== Uncharacterized protein (A0A287VF68), Hordeum vulgare ==

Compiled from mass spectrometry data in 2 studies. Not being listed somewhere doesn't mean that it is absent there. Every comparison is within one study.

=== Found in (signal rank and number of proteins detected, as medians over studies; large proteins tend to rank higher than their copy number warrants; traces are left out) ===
- shoot | rank 2 of 1800 (1 study)
- root | rank 56 of 1900 (1 study)
- root tip | rank 240 of 3900 (1 study)

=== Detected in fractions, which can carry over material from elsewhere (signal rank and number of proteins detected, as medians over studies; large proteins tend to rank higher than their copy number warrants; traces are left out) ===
- root tip, chromosomes | rank 200 of 3400 (1 study)
- root tip, chromosome-depleted fraction | rank 230 of 4200 (1 study)

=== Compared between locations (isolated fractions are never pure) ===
- shoot vs root, untreated, in Hordeum vulgare: 6.7x higher (n=3)